Human Huh7 hepatoma cells treated for 48 h with DUBTAC A1 compared with DMSO [1-213 of 427]

A DUBTAC (deubiquitinase-targeting chimera) is a bifunctional small molecule that recruits a deubiquitinating enzyme to a chosen protein. The enzyme then strips ubiquitin from that protein, which spares it from proteasomal degradation. Huh7 hepatocellular carcinoma cells were exposed to 10 µM of the DUBTAC A1 or to DMSO vehicle for 48 hours, and whole-cell proteomes were compared by label-free data-independent acquisition.

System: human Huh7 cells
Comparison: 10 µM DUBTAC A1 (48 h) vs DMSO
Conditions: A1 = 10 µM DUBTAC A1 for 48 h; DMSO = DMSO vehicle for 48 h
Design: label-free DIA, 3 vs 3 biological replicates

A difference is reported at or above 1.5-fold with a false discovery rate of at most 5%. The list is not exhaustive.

Of 7120 proteins tested, 201 were higher and 226 lower in “A1” than in “DMSO”.

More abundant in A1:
Gene name,Fold change,q
TACSTD2,9.4x,1e-07
GDF15,5.4x,1e-07
SULT2B1,3.9x,3e-05
ABCC3,3.6x,0.0006
PCK2,3.4x,8e-08
ABCG2,3.4x,0.006
CAVIN2,3.2x,0.02
FTL,3.2x,0.0009
LCP1,3.2x,2e-06
ASNS,3.1x,8e-08
TPCN1,3.1x,0.002
BICRA,3.1x,0.03
VWA1,3x,0.03
ANK3,2.9x,3e-06
LTN1,2.8x,0.0002
C6orf132,2.7x,0.02
APOBEC3F,2.7x,4e-06
ALDH3B1,2.7x,0.0001
NIBAN1,2.6x,0.0006
APOBEC3G,2.6x,0.0006
ADGRE2,2.6x,0.002
SLC50A1,2.5x,0.006
SRXN1,2.4x,1e-05
HKDC1,2.4x,3e-05
RUFY3,2.4x,0.01
TNFSF9,2.3x,0.003
BMP4,2.3x,0.005
LIPA,2.3x,0.0003
TMEM35B,2.2x,0.0009
EHF,2.2x,0.01
NMI,2.2x,0.003
PSAT1,2.2x,3e-07
PLAU,2.2x,0.0001
EPDR1,2.2x,0.02
STOM,2.2x,0.002
ANKRD22,2.2x,0.007
CLDN7,2.2x,0.0001
HMOX1,2.1x,3e-06
S100A4,2.1x,8e-06
IMMP2L,2.1x,0.003
SQLE,2.1x,5e-05
TNFRSF10A,2.1x,0.0003
SPARC,2x,7e-06
NDUFV3,2x,0.001
LYRM1,2x,0.003
DMXL1,2x,0.002
APOBEC3C,2x,0.001
GTPBP2,2x,0.04
BBC3,2x,0.03
DCBLD1,2x,0.03
ARHGEF10L,2x,0.008
FHIT,2x,0.0001
FAM3A,2x,0.05
SRGAP1,2x,0.0001
CTSL,1.9x,0.0007
D2HGDH,1.9x,0.01
PSPH,1.9x,1e-06
FUT8,1.9x,0.0001
RAB31,1.9x,0.0003
PCDH1,1.9x,4e-05
ME1,1.9x,2e-06
FUNDC1,1.9x,0.02
PPTC7,1.9x,0.03
MSMO1,1.9x,0.0002
CASP4,1.9x,0.03
ALDH1A3,1.8x,2e-06
SLC43A2,1.8x,0.04
CALB2,1.8x,0.0002
NAA40,1.8x,0.02
CDC42EP1,1.8x,0.003
CYP24A1,1.8x,2e-05
CUEDC1,1.8x,0.008
SLC7A1,1.8x,0.001
CDKN1A,1.8x,9e-05
SCD,1.8x,2e-06
NQO1,1.8x,2e-06
YRDC,1.8x,0.0001
TMBIM1,1.8x,8e-05
SNX11,1.8x,0.05
SH3BP4,1.8x,0.0002
CTH,1.8x,0.0001
SLC35A3,1.8x,0.02
S100A6,1.8x,1e-05
ABCC2,1.8x,9e-05
PCSK9,1.8x,0.02
FHIP2B,1.8x,0.03
INPP4B,1.7x,0.004
RHBDD1,1.7x,0.006
THSD4,1.7x,0.02
IFITM3,1.7x,2e-05
NEO1,1.7x,0.01
ALDOC,1.7x,3e-06
MT-CO1,1.7x,5e-06
RTN2,1.7x,0.02
TMEM205,1.7x,1e-05
SLC27A2,1.7x,4e-05
HMGCS1,1.7x,4e-05
GPT2,1.7x,5e-05
CCN1,1.7x,0.005
TXNRD1,1.7x,3e-06
PROCR,1.7x,0.002
C1orf122,1.7x,0.0003
ERAP1,1.7x,4e-06
SLFN5,1.7x,0.004
KCNN4,1.7x,0.02
IFI35,1.7x,0.008

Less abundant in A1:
Symbol,Fold change,q
MARCKS,4.1x,1e-07
MRC2,3.8x,9e-05
COL13A1,3.4x,0.002
FOXC1,3.4x,0.0003
CRYM,3.3x,0.01
PIMREG,3.1x,0.01
PABIR2,3x,3e-05
CFH,3x,0.02
MIS18A,2.9x,0.02
RTN4RL2,2.9x,0.001
PDLIM5,2.8x,1e-07
PDLIM1,2.8x,9e-07
IGF2BP3,2.8x,3e-07
SLC26A2,2.7x,0.01
HCFC2,2.7x,0.03
TLE1,2.7x,0.0006
MOSPD1,2.5x,0.02
SYTL1,2.5x,0.004
KIF16B,2.5x,0.006
TAGLN,2.5x,0.008
NOVA2,2.5x,0.01
ENPP1,2.4x,0.02
ACSM3,2.4x,0.02
TMEM175,2.4x,0.04
SKA3,2.4x,0.002
TMEM39B,2.4x,0.0005
MCAM,2.4x,4e-05
ZBTB48,2.3x,5e-05
PAN2,2.3x,0.003
CNTNAP1,2.3x,0.002
CORO1A,2.2x,0.0007
YTHDC2,2.2x,9e-05
HLA-DRB1,2.2x,0.03
RPS6KA5,2.2x,0.008
HOXA10,2.1x,0.02
FANCG,2.1x,0.04
BRAF,2.1x,0.02
NT5DC2,2.1x,9e-06
BMP2K,2.1x,0.007
DUSP22,2.1x,0.03
ANKRD13A,2.1x,0.02
C3,2.1x,0.04
PRRX2,2.1x,0.03
CSPG4,2.1x,6e-05
FAM171A2,2.1x,0.02
GINS1,2.1x,6e-05
DAB2,2.1x,0.05
RNF10,2.1x,0.004
SHB,2.1x,0.006
NUF2,2.1x,0.004
ARL6,2.1x,0.04
RFXAP,2.1x,0.05
TMC6,2.1x,0.002
FANCD2,2x,0.0001
F3,2x,0.01
DGKE,2x,0.02
SKA1,2x,0.0003
HIRIP3,2x,0.0009
NAB1,2x,0.04
SHROOM3,2x,0.0009
ACAA2,2x,0.0001
CEP41,2x,0.01
CEP55,2x,0.004
CD82,2x,0.01
CACNA2D2,2x,0.003
ETV3,2x,0.006
NES,2x,0.03
CXADR,2x,2e-05
KATNAL1,2x,0.02
SNX30,2x,0.003
TAF1B,2x,0.02
SAC3D1,2x,0.02
RAD18,1.9x,9e-05
NSUN2,1.9x,1e-05
RIC1,1.9x,0.03
SLC2A1,1.9x,2e-06
SAV1,1.9x,0.03
TYMS,1.9x,5e-05
SACS,1.9x,0.007
CEMIP2,1.9x,0.0002
UBASH3B,1.9x,0.0004
FANCA,1.9x,0.01
APOBEC3B,1.9x,0.0002
ASRGL1,1.9x,0.0003
ATP1A3,1.9x,9e-05
BRIP1,1.8x,0.008
SORT1,1.8x,5e-05
SYNE2,1.8x,2e-06
CAMK4,1.8x,0.009
EGFL7,1.8x,0.0002
TNFRSF18,1.8x,0.03
NAPRT,1.8x,2e-05
SYNE3,1.8x,0.01
LAMA4,1.8x,4e-05
AK1,1.8x,5e-06
MSLN,1.8x,0.006
GON7,1.8x,0.002
ALS2,1.8x,0.02
TGM2,1.8x,5e-06
CD99L2,1.8x,0.04
SYNGR3,1.8x,0.02
DKK1,1.8x,0.006
ANO1,1.8x,0.02
PBK,1.8x,1e-05
SLC35F2,1.8x,0.008
VPS13C,1.8x,0.0001

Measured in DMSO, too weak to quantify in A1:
Gene,Replicates detected
DPYSL4,3/3

Many of the raised proteins belong to the amino-acid starvation arm of the integrated stress response: ASNS, the amino-acid transporters SLC7A1 and SLC7A5, PCK2 and the stress-induced cytokine GDF15. Oxidative and xenobiotic response proteins such as SRXN1, ferritin light chain and the efflux pumps ABCC3 and ABCG2 also rise, which suggests the compound causes general cellular stress in addition to any effect on its intended target. Broad effects of this kind may come from the compound's chemistry rather than from stabilising the intended protein.